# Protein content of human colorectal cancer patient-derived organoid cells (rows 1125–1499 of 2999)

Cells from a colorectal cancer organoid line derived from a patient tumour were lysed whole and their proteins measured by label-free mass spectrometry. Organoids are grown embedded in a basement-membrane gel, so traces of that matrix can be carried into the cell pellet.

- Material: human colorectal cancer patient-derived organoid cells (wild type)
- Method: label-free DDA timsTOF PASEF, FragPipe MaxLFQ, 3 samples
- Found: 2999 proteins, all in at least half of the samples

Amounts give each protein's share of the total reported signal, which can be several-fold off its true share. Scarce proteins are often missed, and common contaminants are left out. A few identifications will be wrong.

Integrin alpha-2 (ITGA2) [P17301]: 0.019%; Tetratricopeptide repeat protein 39A (TTC39A) [Q5SRH9]: 0.019%; Protein HEXIM1 (HEXIM1) [O94992]: 0.019%; Large ribosomal subunit protein uL23 (RPL23A) [P62750]: 0.019%; Splicing factor 3A subunit 2 (SF3A2) [Q15428]: 0.019%; Small ribosomal subunit protein eS24 (RPS24) [P62847]: 0.019%; Mitochondrial adenyl nucleotide antiporter SLC25A24 (SLC25A24) [Q6NUK1]: 0.019%; Palmitoyl-protein thioesterase 1 (PPT1) [P50897]: 0.019%; Replication protein A 70 kDa DNA-binding subunit (RPA1) [P27694]: 0.019%; Ribosome maturation protein SBDS (SBDS) [Q9Y3A5]: 0.019%; DNA replication licensing factor MCM4 (MCM4) [P33991]: 0.019%; IST1 homolog (IST1) [P53990]: 0.019%; Platelet-activating factor acetylhydrolase IB subunit beta (PAFAH1B1) [P43034]: 0.019%; Histone H1.5 (H1-5) [P16401]: 0.019%; DBIRD complex subunit ZNF326 (ZNF326) [Q5BKZ1]: 0.019%; Guanine nucleotide-binding protein G(s) subunit alpha isoforms short (GNAS) [P63092]: 0.019%; Protein mago nashi homolog (MAGOH) [P61326]: 0.019%; Cytosolic Fe-S cluster assembly factor NUBP1 (NUBP1) [P53384]: 0.019%; Secretory carrier-associated membrane protein 3 (SCAMP3) [O14828]: 0.019%; Guanine nucleotide exchange factor VAV2 (VAV2) [P52735]: 0.019%; Profilin-2 (PFN2) [P35080]: 0.019%; Presequence protease, mitochondrial (PITRM1) [Q5JRX3]: 0.019%; Adenosine 5'-monophosphoramidase HINT2 (HINT2) [Q9BX68]: 0.019%; Serine/arginine repetitive matrix protein 2 (SRRM2) [Q9UQ35]: 0.019%; U6 snRNA-associated Sm-like protein LSm2 (LSM2) [Q9Y333]: 0.019%; Beta-arrestin-1 (ARRB1) [P49407]: 0.019%; Four and a half LIM domains protein 2 (FHL2) [Q14192]: 0.019%; Conserved oligomeric Golgi complex subunit 4 (COG4) [Q9H9E3]: 0.019%; General transcription factor II-I (GTF2I) [P78347]: 0.019%.
Jupiter microtubule associated homolog 2 (JPT2) [Q9H910]: 0.019%; Succinate-semialdehyde dehydrogenase, mitochondrial (ALDH5A1) [P51649]: 0.019%; Nuclear autoantigenic sperm protein (NASP) [P49321]: 0.019%; Superoxide dismutase [Mn], mitochondrial (SOD2) [P04179]: 0.019%; Developmentally-regulated GTP-binding protein 1 (DRG1) [Q9Y295]: 0.019%; Spliceosome associated factor 3, U4/U6 recycling protein (SART3) [Q15020]: 0.019%; Tyrosine-protein phosphatase non-receptor type 1 (PTPN1) [P18031]: 0.019%; Methionine aminopeptidase 2 (METAP2) [P50579]: 0.019%; Y-box-binding protein 3 (YBX3) [P16989]: 0.019%; Acyl carrier protein, mitochondrial (NDUFAB1) [O14561]: 0.019%; Ribonucleoside-diphosphate reductase subunit M2 B (RRM2B) [Q7LG56]: 0.019%; BOS complex subunit NCLN (NCLN) [Q969V3]: 0.019%; Adenylate kinase 4, mitochondrial (AK4) [P27144]: 0.019%; Plasma alpha-L-fucosidase (FUCA2) [Q9BTY2]: 0.019%; Annexin A7 (ANXA7) [P20073]: 0.019%; Methylthioribulose-1-phosphate dehydratase (APIP) [Q96GX9]: 0.019%; Ubiquitin carboxyl-terminal hydrolase 7 (USP7) [Q93009]: 0.019%; Oxysterol-binding protein 1 (OSBP) [P22059]: 0.019%; Importin-9 (IPO9) [Q96P70]: 0.019%; Ubiquinone biosynthesis protein COQ9, mitochondrial (COQ9) [O75208]: 0.019%; Collagen alpha-4(IV) chain (COL4A4) [P53420]: 0.019%; E3 UFM1-protein ligase 1 (UFL1) [O94874]: 0.019%; Opioid growth factor receptor (OGFR) [Q9NZT2]: 0.019%; DNA topoisomerase 1 (TOP1) [P11387]: 0.019%; Protein VAC14 homolog (VAC14) [Q08AM6]: 0.019%; Cell migration-inducing and hyaluronan-binding protein (CEMIP) [Q8WUJ3]: 0.019%; Glutathione synthetase (GSS) [P48637]: 0.019%; Putative cytochrome b-c1 complex subunit Rieske-like protein 1 (UQCRFS1P1) [P0C7P4]: 0.019%; Membrane-bound acylglycerophosphatidylinositol O-acyltransferase MBOAT7 (MBOAT7) [Q96N66]: 0.019%.
PHD finger-like domain-containing protein 5A (PHF5A) [Q7RTV0]: 0.019%; Protein POF1B (POF1B) [Q8WVV4]: 0.018%; Cytochrome c oxidase assembly factor 4 homolog, mitochondrial (COA4) [Q9NYJ1]: 0.018%; Serine palmitoyltransferase 1 (SPTLC1) [O15269]: 0.018%; Translation initiation factor eIF2B subunit alpha (EIF2B1) [Q14232]: 0.018%; Deaminated glutathione amidase (NIT1) [Q86X76]: 0.018%; 28 kDa heat- and acid-stable phosphoprotein (PDAP1) [Q13442]: 0.018%; CYFIP-related Rac1 interactor B (CYRIB) [Q9NUQ9]: 0.018%; E3 ubiquitin-protein ligase KCMF1 (KCMF1) [Q9P0J7]: 0.018%; Eukaryotic translation initiation factor 4 gamma 2 (EIF4G2) [P78344]: 0.018%; Phosphoribosyl pyrophosphate synthase-associated protein 2 (PRPSAP2) [O60256]: 0.018%; Delta-aminolevulinic acid dehydratase (ALAD) [P13716]: 0.018%; Disks large homolog 3 (DLG3) [Q92796]: 0.018%; Nucleobindin-2 (NUCB2) [P80303]: 0.018%; Epidermal growth factor receptor kinase substrate 8-like protein 3 (EPS8L3) [Q8TE67]: 0.018%; Phosphomannomutase 2 (PMM2) [O15305]: 0.018%; Astrocytic phosphoprotein PEA-15 (PEA15) [Q15121]: 0.018%; Mitochondrial dicarboxylate carrier (SLC25A10) [Q9UBX3]: 0.018%; Replication protein A 14 kDa subunit (RPA3) [P35244]: 0.018%; Succinate dehydrogenase cytochrome b560 subunit, mitochondrial (SDHC) [Q99643]: 0.018%; Triokinase/FMN cyclase (TKFC) [Q3LXA3]: 0.018%; Serine/arginine-rich splicing factor 11 (SRSF11) [Q05519]: 0.018%; Thyroid receptor-interacting protein 11 (TRIP11) [Q15643]: 0.018%; Cystatin-C (CST3) [P01034]: 0.018%; Ribose-5-phosphate isomerase (RPIA) [P49247]: 0.018%; Cytoplasmic dynein 1 light intermediate chain 2 (DYNC1LI2) [O43237]: 0.018%; DNA damage-binding protein 1 (DDB1) [Q16531]: 0.018%; Histidine--tRNA ligase, cytoplasmic (HARS1) [P12081]: 0.018%; Protein phosphatase 1 regulatory subunit 1B (PPP1R1B) [Q9UD71]: 0.018%.
m7GpppX diphosphatase (DCPS) [Q96C86]: 0.018%; Transcriptional repressor protein YY1 (YY1) [P25490]: 0.018%; V-type proton ATPase catalytic subunit A (ATP6V1A) [P38606]: 0.018%; Short/branched chain specific acyl-CoA dehydrogenase, mitochondrial (ACADSB) [P45954]: 0.018%; 5'-AMP-activated protein kinase catalytic subunit alpha-1 (PRKAA1) [Q13131]: 0.018%; Ras GTPase-activating protein-binding protein 2 (G3BP2) [Q9UN86]: 0.018%; Proteasomal ubiquitin receptor ADRM1 (ADRM1) [Q16186]: 0.018%; Tubulointerstitial nephritis antigen-like (TINAGL1) [Q9GZM7]: 0.018%; Protein NipSnap homolog 1 (NIPSNAP1) [Q9BPW8]: 0.018%; DCC-interacting protein 13-alpha (APPL1) [Q9UKG1]: 0.018%; Cysteine desulfurase (NFS1) [Q9Y697]: 0.018%; Tripeptidyl-peptidase 1 (TPP1) [O14773]: 0.018%; Cleavage and polyadenylation specificity factor subunit 7 (CPSF7) [Q8N684]: 0.018%; Acyl-coenzyme A thioesterase 9, mitochondrial (ACOT9) [Q9Y305]: 0.018%; F-actin-uncapping protein LRRC16A (CARMIL1) [Q5VZK9]: 0.018%; DnaJ homolog subfamily C member 3 (DNAJC3) [Q13217]: 0.018%; NADH dehydrogenase [ubiquinone] iron-sulfur protein 8, mitochondrial (NDUFS8) [O00217]: 0.018%; Eukaryotic translation initiation factor 1A, X-chromosomal (EIF1AX) [P47813]: 0.018%; Small ribosomal subunit protein eS26 (RPS26) [P62854]: 0.018%; 5'-AMP-activated protein kinase subunit gamma-1 (PRKAG1) [P54619]: 0.018%; Structural maintenance of chromosomes protein 2 (SMC2) [O95347]: 0.018%; Transcription elongation factor A protein 1 (TCEA1) [P23193]: 0.018%; 5-hydroxymethyl-dUMP N-hydrolase (DNPH1) [O43598]: 0.018%; Calpain-5 (CAPN5) [O15484]: 0.018%; Pseudouridylate synthase 7 homolog (PUS7) [Q96PZ0]: 0.018%; Glycylpeptide N-tetradecanoyltransferase 1 (NMT1) [P30419]: 0.018%; Isoleucine--tRNA ligase, mitochondrial (IARS2) [Q9NSE4]: 0.018%; Damage-control phosphatase ARMT1 (ARMT1) [Q9H993]: 0.018%; NADPH--cytochrome P450 reductase (POR) [P16435]: 0.018%.
Protein FAM3C (FAM3C) [Q92520]: 0.018%; Large ribosomal subunit protein mL37 (MRPL37) [Q9BZE1]: 0.017%; Zinc finger RNA-binding protein (ZFR) [Q96KR1]: 0.017%; Myristoylated alanine-rich C-kinase substrate (MARCKS) [P29966]: 0.017%; NADH dehydrogenase [ubiquinone] iron-sulfur protein 6, mitochondrial (NDUFS6) [O75380]: 0.017%; Zinc finger protein 185 (ZNF185) [O15231]: 0.017%; Sorting and assembly machinery component 50 homolog (SAMM50) [Q9Y512]: 0.017%; C-terminal-binding protein 2 (CTBP2) [P56545]: 0.017%; Lipolysis-stimulated lipoprotein receptor (LSR) [Q86X29]: 0.017%; MOB-like protein phocein (MOB4) [Q9Y3A3]: 0.017%; Protein arginine N-methyltransferase 5 (PRMT5) [O14744]: 0.017%; Serrate RNA effector molecule homolog (SRRT) [Q9BXP5]: 0.017%; Catenin alpha-2 (CTNNA2) [P26232]: 0.017%; Serine/arginine-rich splicing factor 6 (SRSF6) [Q13247]: 0.017%; Small ribosomal subunit protein mS35 (MRPS35) [P82673]: 0.017%; Protein FAM107B (FAM107B) [Q9H098]: 0.017%; N-acylneuraminate cytidylyltransferase (CMAS) [Q8NFW8]: 0.017%; RuvB-like 2 (RUVBL2) [Q9Y230]: 0.017%; Vacuolar protein sorting-associated protein 35 (VPS35) [Q96QK1]: 0.017%; Dual specificity mitogen-activated protein kinase kinase 1 (MAP2K1) [Q02750]: 0.017%; Neutral cholesterol ester hydrolase 1 (NCEH1) [Q6PIU2]: 0.017%; Eukaryotic initiation factor 4A-II (EIF4A2) [Q14240]: 0.017%; Endothelial differentiation-related factor 1 (EDF1) [O60869]: 0.017%; Mitochondrial import receptor subunit TOM5 homolog (TOMM5) [Q8N4H5]: 0.017%; Eukaryotic translation initiation factor 3 subunit K (EIF3K) [Q9UBQ5]: 0.017%; ERI1 exoribonuclease 3 (ERI3) [O43414]: 0.017%; Serine/threonine-protein kinase PAK 1 (PAK1) [Q13153]: 0.017%; DNA replication licensing factor MCM5 (MCM5) [P33992]: 0.017%; Microtubule-associated protein 4 (MAP4) [P27816]: 0.017%.
Secernin-1 (SCRN1) [Q12765]: 0.017%; ADP/ATP translocase 1 (SLC25A4) [P12235]: 0.017%; BH3-interacting domain death agonist (BID) [P55957]: 0.017%; Protein DDI1 homolog 2 (DDI2) [Q5TDH0]: 0.017%; BRO1 domain-containing protein BROX (BROX) [Q5VW32]: 0.017%; Protein argonaute-2 (AGO2) [Q9UKV8]: 0.017%; Microtubule-associated protein RP/EB family member 2 (MAPRE2) [Q15555]: 0.017%; U4/U6 small nuclear ribonucleoprotein Prp4 (PRPF4) [O43172]: 0.017%; Eukaryotic translation initiation factor 4H (EIF4H) [Q15056]: 0.017%; NPC intracellular cholesterol transporter 2 (NPC2) [P61916]: 0.017%; Protein SEC13 homolog (SEC13) [P55735]: 0.017%; Peptidyl-prolyl cis-trans isomerase NIMA-interacting 1 (PIN1) [Q13526]: 0.017%; ATPase family AAA domain-containing protein 3A (ATAD3A) [Q9NVI7]: 0.017%; Histone H1.0 (H1-0) [P07305]: 0.017%; Inositol 1,4,5-trisphosphate-gated calcium channel ITPR3 (ITPR3) [Q14573]: 0.017%; Protein SCO1 homolog, mitochondrial (SCO1) [O75880]: 0.017%; Small glutamine-rich tetratricopeptide repeat-containing protein alpha (SGTA) [O43765]: 0.017%; Cytoplasmic FMR1-interacting protein 1 (CYFIP1) [Q7L576]: 0.017%; Cullin-5 (CUL5) [Q93034]: 0.017%; Galactose mutarotase (GALM) [Q96C23]: 0.017%; Lysosomal alpha-glucosidase (GAA) [P10253]: 0.017%; Beta-hexosaminidase subunit alpha (HEXA) [P06865]: 0.017%; Sodium/potassium-transporting ATPase subunit beta-1 (ATP1B1) [P05026]: 0.017%; Protein MEMO1 (MEMO1) [Q9Y316]: 0.017%; Large ribosomal subunit protein eL22 (RPL22) [P35268]: 0.017%; Prostaglandin F2 receptor negative regulator (PTGFRN) [Q9P2B2]: 0.017%; UDP-glucose 4-epimerase (GALE) [Q14376]: 0.017%; Xaa-Arg dipeptidase (PM20D2) [Q8IYS1]: 0.017%; Periplakin (PPL) [O60437]: 0.016%.
Isocitrate dehydrogenase [NAD] subunit gamma, mitochondrial (IDH3G) [P51553]: 0.016%; Casein kinase II subunit alpha (CSNK2A1) [P68400]: 0.016%; Ceramide synthase 2 (CERS2) [Q96G23]: 0.016%; Enoyl-CoA delta isomerase 2 (ECI2) [O75521]: 0.016%; Ubiquitin recognition factor in ER-associated degradation protein 1 (UFD1) [Q92890]: 0.016%; Hydroxysteroid dehydrogenase-like protein 2 (HSDL2) [Q6YN16]: 0.016%; Isopentenyl-diphosphate Delta-isomerase 1 (IDI1) [Q13907]: 0.016%; Nuclear RNA export factor 1 (NXF1) [Q9UBU9]: 0.016%; Neudesin (NENF) [Q9UMX5]: 0.016%; COP9 signalosome complex subunit 3 (COPS3) [Q9UNS2]: 0.016%; Prolow-density lipoprotein receptor-related protein 1 (LRP1) [Q07954]: 0.016%; Tight junction protein 2 (TJP2) [Q9UDY2]: 0.016%; Misshapen-like kinase 1 (MINK1) [Q8N4C8]: 0.016%; Mitochondrial import inner membrane translocase subunit Tim9 (TIMM9) [Q9Y5J7]: 0.016%; F-box-like/WD repeat-containing protein TBL1XR1 (TBL1XR1) [Q9BZK7]: 0.016%; Tumor protein D52 (TPD52) [P55327]: 0.016%; Protein transport protein Sec24C (SEC24C) [P53992]: 0.016%; Serine hydrolase RBBP9 (RBBP9) [O75884]: 0.016%; Rho GTPase-activating protein 8 (ARHGAP8) [P85298]: 0.016%; Protein NOXP20 (FAM114A1) [Q8IWE2]: 0.016%; Carboxypeptidase D (CPD) [O75976]: 0.016%; NADH dehydrogenase [ubiquinone] flavoprotein 1, mitochondrial (NDUFV1) [P49821]: 0.016%; Dolichyl-diphosphooligosaccharide--protein glycosyltransferase subunit STT3A (STT3A) [P46977]: 0.016%; Prefoldin subunit 2 (PFDN2) [Q9UHV9]: 0.016%; Fascin (FSCN1) [Q16658]: 0.016%; Acidic leucine-rich nuclear phosphoprotein 32 family member B (ANP32B) [Q92688]: 0.016%; Small ribosomal subunit protein eS8 (RPS8) [P62241]: 0.016%; Cdc42-interacting protein 4 (TRIP10) [Q15642]: 0.016%; Importin subunit alpha-3 (KPNA4) [O00629]: 0.016%.
Chromodomain-helicase-DNA-binding protein 4 (CHD4) [Q14839]: 0.016%; NADH dehydrogenase [ubiquinone] iron-sulfur protein 3, mitochondrial (NDUFS3) [O75489]: 0.016%; Serine/threonine-protein kinase D2 (PRKD2) [Q9BZL6]: 0.016%; Protocadherin Fat 1 (FAT1) [Q14517]: 0.016%; Nicotinamide phosphoribosyltransferase (NAMPT) [P43490]: 0.016%; Proteasome subunit beta type-2 (PSMB2) [P49721]: 0.016%; ATP-binding cassette sub-family D member 3 (ABCD3) [P28288]: 0.016%; Long-chain-fatty-acid--CoA ligase 4 (ACSL4) [O60488]: 0.016%; Very long-chain specific acyl-CoA dehydrogenase, mitochondrial (ACADVL) [P49748]: 0.016%; Malignant T-cell-amplified sequence 1 (MCTS1) [Q9ULC4]: 0.016%; Nuclear pore complex protein Nup214 (NUP214) [P35658]: 0.016%; Protein flightless-1 homolog (FLII) [Q13045]: 0.016%; NADH dehydrogenase [ubiquinone] 1 alpha subcomplex subunit 8 (NDUFA8) [P51970]: 0.016%; Ubiquitin-conjugating enzyme E2 K (UBE2K) [P61086]: 0.016%; PHD finger protein 6 (PHF6) [Q8IWS0]: 0.016%; STAM-binding protein (STAMBP) [O95630]: 0.016%; Trimethyllysine dioxygenase, mitochondrial (TMLHE) [Q9NVH6]: 0.016%; A-kinase anchor protein 13 (AKAP13) [Q12802]: 0.016%; Pinin (PNN) [Q9H307]: 0.016%; Zinc finger CCCH-type antiviral protein 1 (ZC3HAV1) [Q7Z2W4]: 0.016%; DCC-interacting protein 13-beta (APPL2) [Q8NEU8]: 0.016%; GTP-binding protein 1 (GTPBP1) [O00178]: 0.016%; Enhancer of mRNA-decapping protein 4 (EDC4) [Q6P2E9]: 0.016%; Unconventional myosin-XVIIIa (MYO18A) [Q92614]: 0.016%; Nucleolar protein 58 (NOP58) [Q9Y2X3]: 0.016%; Zinc finger protein 787 (ZNF787) [Q6DD87]: 0.016%; COP9 signalosome complex subunit 2 (COPS2) [P61201]: 0.016%; Proteasome subunit beta type-5 (PSMB5) [P28074]: 0.016%; Sulfotransferase 2B1 (SULT2B1) [O00204]: 0.016%.
Guanine nucleotide-binding protein G(I)/G(S)/G(O) subunit gamma-10 (GNG10) [P50151]: 0.016%; Protein mono-ADP-ribosyltransferase PARP4 (PARP4) [Q9UKK3]: 0.016%; Insulin-like growth factor 2 mRNA-binding protein 3 (IGF2BP3) [O00425]: 0.016%; CCR4-NOT transcription complex subunit 1 (CNOT1) [A5YKK6]: 0.016%; ATPase inhibitor, mitochondrial (ATP5IF1) [Q9UII2]: 0.016%; E3 ubiquitin-protein ligase CHIP (STUB1) [Q9UNE7]: 0.016%; 2-oxoglutarate dehydrogenase complex component E1 (OGDH) [Q02218]: 0.016%; Receptor expression-enhancing protein 5 (REEP5) [Q00765]: 0.016%; Glutamate--cysteine ligase catalytic subunit (GCLC) [P48506]: 0.016%; Non-histone chromosomal protein HMG-14 (HMGN1) [P05114]: 0.016%; Tripeptidyl-peptidase 2 (TPP2) [P29144]: 0.016%; Specifically androgen-regulated gene protein (SARG) [Q9BW04]: 0.016%; Dipeptidyl peptidase 1 (CTSC) [P53634]: 0.016%; Arf-GAP domain and FG repeat-containing protein 1 (AGFG1) [P52594]: 0.016%; Histone-binding protein RBBP7 (RBBP7) [Q16576]: 0.016%; PITH domain-containing protein 1 (PITHD1) [Q9GZP4]: 0.016%; Acyl-CoA dehydrogenase family member 10 (ACAD10) [Q6JQN1]: 0.016%; Coiled-coil-helix-coiled-coil-helix domain-containing protein 2 (CHCHD2) [Q9Y6H1]: 0.016%; Lon protease homolog, mitochondrial (LONP1) [P36776]: 0.016%; Mitochondrial inner membrane m-AAA protease component AFG3L2 (AFG3L2) [Q9Y4W6]: 0.016%; Tight junction protein ZO-3 (TJP3) [O95049]: 0.016%; NADH dehydrogenase [ubiquinone] 1 alpha subcomplex subunit 13 (NDUFA13) [Q9P0J0]: 0.016%; Nucleolysin TIAR (TIAL1) [Q01085]: 0.016%; Peptidyl-prolyl cis-trans isomerase F, mitochondrial (PPIF) [P30405]: 0.016%; Protein MIX23 (MIX23) [Q4VC31]: 0.015%; Thromboxane-A synthase (TBXAS1) [P24557]: 0.015%; Kinectin (KTN1) [Q86UP2]: 0.015%; Calcium uniporter protein, mitochondrial (MCU) [Q8NE86]: 0.015%; Hexokinase-2 (HK2) [P52789]: 0.015%.
Ribose-phosphate pyrophosphokinase 1 (PRPS1) [P60891]: 0.015%; Electrogenic aspartate/glutamate antiporter SLC25A13, mitochondrial (SLC25A13) [Q9UJS0]: 0.015%; Golgi resident protein GCP60 (ACBD3) [Q9H3P7]: 0.015%; Thioredoxin-like protein 1 (TXNL1) [O43396]: 0.015%; eIF5-mimic protein 2 (BZW1) [Q7L1Q6]: 0.015%; AP-2 complex subunit alpha-2 (AP2A2) [O94973]: 0.015%; Alkyldihydroxyacetonephosphate synthase, peroxisomal (AGPS) [O00116]: 0.015%; Deoxyribonuclease TATDN1 (TATDN1) [Q6P1N9]: 0.015%; Serine hydroxymethyltransferase, cytosolic (SHMT1) [P34896]: 0.015%; CD44 antigen (CD44) [P16070]: 0.015%; Copine-3 (CPNE3) [O75131]: 0.015%; Protein O-glucosyltransferase 3 (POGLUT3) [Q7Z4H8]: 0.015%; DNA-directed RNA polymerases I, II, and III subunit RPABC1 (POLR2E) [P19388]: 0.015%; Sorcin (SRI) [P30626]: 0.015%; DNA-directed RNA polymerases I, II, and III subunit RPABC3 (POLR2H) [P52434]: 0.015%; 5'-3' exoribonuclease 2 (XRN2) [Q9H0D6]: 0.015%; 7-dehydrocholesterol reductase (DHCR7) [Q9UBM7]: 0.015%; Protein CutA (CUTA) [O60888]: 0.015%; NADH dehydrogenase [ubiquinone] iron-sulfur protein 2, mitochondrial (NDUFS2) [O75306]: 0.015%; Structural maintenance of chromosomes protein 1A (SMC1A) [Q14683]: 0.015%; Reticulocalbin-2 (RCN2) [Q14257]: 0.015%; Heterogeneous nuclear ribonucleoprotein U-like protein 1 (HNRNPUL1) [Q9BUJ2]: 0.015%; Protein C-mannosyl-transferase DPY19L1 (DPY19L1) [Q2PZI1]: 0.015%; Lipopolysaccharide-responsive and beige-like anchor protein (LRBA) [P50851]: 0.015%; Ran-binding protein 3 (RANBP3) [Q9H6Z4]: 0.015%; A-kinase anchor protein 8-like (AKAP8L) [Q9ULX6]: 0.015%; Thiol S-methyltransferase TMT1B (TMT1B) [Q6UX53]: 0.015%; Cation-independent mannose-6-phosphate receptor (IGF2R) [P11717]: 0.015%; 3'(2'),5'-bisphosphate nucleotidase 1 (BPNT1) [O95861]: 0.015%.
ADP-dependent glucokinase (ADPGK) [Q9BRR6]: 0.015%; Glycosaminoglycan xylosylkinase (FAM20B) [O75063]: 0.015%; ATP-dependent RNA helicase DDX39A (DDX39A) [O00148]: 0.015%; NADH dehydrogenase [ubiquinone] 1 beta subcomplex subunit 10 (NDUFB10) [O96000]: 0.015%; Cullin-1 (CUL1) [Q13616]: 0.015%; Protein LZIC (LZIC) [Q8WZA0]: 0.015%; Eukaryotic translation initiation factor 3 subunit E (EIF3E) [P60228]: 0.015%; Nuclear cap-binding protein subunit 1 (NCBP1) [Q09161]: 0.015%; FAS-associated factor 2 (FAF2) [Q96CS3]: 0.015%; Adenosine kinase (ADK) [P55263]: 0.015%; Ribulose-phosphate 3-epimerase (RPE) [Q96AT9]: 0.015%; Serine/threonine-protein kinase 26 (STK26) [Q9P289]: 0.015%; CAP-Gly domain-containing linker protein 1 (CLIP1) [P30622]: 0.015%; Soluble calcium-activated nucleotidase 1 (CANT1) [Q8WVQ1]: 0.015%; TIP41-like protein (TIPRL) [O75663]: 0.015%; Small nuclear ribonucleoprotein Sm D3 (SNRPD3) [P62318]: 0.015%; N-acetylgalactosaminyltransferase 7 (GALNT7) [Q86SF2]: 0.015%; Frataxin, mitochondrial (FXN) [Q16595]: 0.015%; Nitric oxide synthase-interacting protein (NOSIP) [Q9Y314]: 0.015%; RNA-binding protein 4 (RBM4) [Q9BWF3]: 0.015%; Kunitz-type protease inhibitor 1 (SPINT1) [O43278]: 0.015%; Ubiquilin-2 (UBQLN2) [Q9UHD9]: 0.015%; Catalase (CAT) [P04040]: 0.015%; CTP synthase 1 (CTPS1) [P17812]: 0.015%; Probable ATP-dependent RNA helicase DDX17 (DDX17) [Q92841]: 0.015%; Copper transport protein ATOX1 (ATOX1) [O00244]: 0.015%; Harmonin (USH1C) [Q9Y6N9]: 0.015%; Zinc finger CCCH domain-containing protein 15 (ZC3H15) [Q8WU90]: 0.015%; Ribosome biogenesis protein WDR12 (WDR12) [Q9GZL7]: 0.015%.
Cell division cycle and apoptosis regulator protein 1 (CCAR1) [Q8IX12]: 0.015%; Pre-mRNA-processing factor 40 homolog A (PRPF40A) [O75400]: 0.015%; Nuclear pore complex protein Nup155 (NUP155) [O75694]: 0.015%; SUMO-activating enzyme subunit 1 (SAE1) [Q9UBE0]: 0.015%; Haloacid dehalogenase-like hydrolase domain-containing protein 3 (HDHD3) [Q9BSH5]: 0.015%; Far upstream element-binding protein 3 (FUBP3) [Q96I24]: 0.015%; RNA-binding protein 47 (RBM47) [A0AV96]: 0.015%; BAR/IMD domain-containing adapter protein 2-like 1 (BAIAP2L1) [Q9UHR4]: 0.015%; Succinate--CoA ligase [GDP-forming] subunit beta, mitochondrial (SUCLG2) [Q96I99]: 0.015%; Vacuolar protein sorting-associated protein 53 homolog (VPS53) [Q5VIR6]: 0.015%; U5 small nuclear ribonucleoprotein 40 kDa protein (SNRNP40) [Q96DI7]: 0.015%; Rho guanine nucleotide exchange factor 16 (ARHGEF16) [Q5VV41]: 0.015%; Ras-related protein Rab-8A (RAB8A) [P61006]: 0.015%; RNA guanine-N7 methyltransferase-activating subunit-like protein (RAMACL) [A0A3B3IU46]: 0.015%; N-alpha-acetyltransferase 15, NatA auxiliary subunit (NAA15) [Q9BXJ9]: 0.015%; Pre-mRNA-processing factor 6 (PRPF6) [O94906]: 0.015%; U4/U6.U5 tri-snRNP-associated protein 1 (SART1) [O43290]: 0.015%; Eukaryotic translation initiation factor 5B (EIF5B) [O60841]: 0.015%; 2'-5'-oligoadenylate synthase 3 (OAS3) [Q9Y6K5]: 0.015%; Rab GDP dissociation inhibitor alpha (GDI1) [P31150]: 0.015%; MYG1 exonuclease (MYG1) [Q9HB07]: 0.015%; Semaphorin-4D (SEMA4D) [Q92854]: 0.015%; Double-stranded RNA-binding protein Staufen homolog 1 (STAU1) [O95793]: 0.015%; PDZ domain-containing protein GIPC2 (GIPC2) [Q8TF65]: 0.015%; Diacylglycerol kinase alpha (DGKA) [P23743]: 0.015%; Ras-related protein Rab-35 (RAB35) [Q15286]: 0.015%; Interferon-induced, double-stranded RNA-activated protein kinase (EIF2AK2) [P19525]: 0.015%; Rabankyrin-5 (ANKFY1) [Q9P2R3]: 0.015%; Aldo-keto reductase family 1 member C1 (AKR1C1) [Q04828]: 0.015%.
DNA replication licensing factor MCM2 (MCM2) [P49736]: 0.015%; NADH dehydrogenase [ubiquinone] 1 alpha subcomplex subunit 9, mitochondrial (NDUFA9) [Q16795]: 0.015%; Cytochrome c oxidase subunit 5A, mitochondrial (COX5A) [P20674]: 0.015%; Sphingosine-1-phosphate lyase 1 (SGPL1) [O95470]: 0.015%; 3-ketodihydrosphingosine reductase (KDSR) [Q06136]: 0.015%; Polyribonucleotide nucleotidyltransferase 1, mitochondrial (PNPT1) [Q8TCS8]: 0.015%; DDB1- and CUL4-associated factor 7 (DCAF7) [P61962]: 0.015%; Nucleolar complex protein 2 homolog (NOC2L) [Q9Y3T9]: 0.015%; Mitogen-activated protein kinase 14 (MAPK14) [Q16539]: 0.015%; Thioredoxin-related transmembrane protein 1 (TMX1) [Q9H3N1]: 0.015%; U4/U6 small nuclear ribonucleoprotein Prp31 (PRPF31) [Q8WWY3]: 0.015%; Nucleolar protein 56 (NOP56) [O00567]: 0.015%; Acyl-protein thioesterase 1 (LYPLA1) [O75608]: 0.015%; Fructose-1,6-bisphosphatase 1 (FBP1) [P09467]: 0.015%; Amidophosphoribosyltransferase (PPAT) [Q06203]: 0.014%; Dual specificity mitogen-activated protein kinase kinase 2 (MAP2K2) [P36507]: 0.014%; SEC23-interacting protein (SEC23IP) [Q9Y6Y8]: 0.014%; SRSF protein kinase 1 (SRPK1) [Q96SB4]: 0.014%; SWI/SNF-related matrix-associated actin-dependent regulator of chromatin subfamily A member 4 (SMARCA4) [P51532]: 0.014%; Pyruvate dehydrogenase E1 component subunit alpha, somatic form, mitochondrial (PDHA1) [P08559]: 0.014%; Protein kinase C beta type (PRKCB) [P05771]: 0.014%; Acetyl-coenzyme A synthetase, cytoplasmic (ACSS2) [Q9NR19]: 0.014%; Transmembrane 9 superfamily member 2 (TM9SF2) [Q99805]: 0.014%; Long-chain fatty acid transport protein 2 (SLC27A2) [O14975]: 0.014%; U2 small nuclear ribonucleoprotein B'' (SNRPB2) [P08579]: 0.014%; Dipeptidyl peptidase 9 (DPP9) [Q86TI2]: 0.014%; Cation-dependent mannose-6-phosphate receptor (M6PR) [P20645]: 0.014%.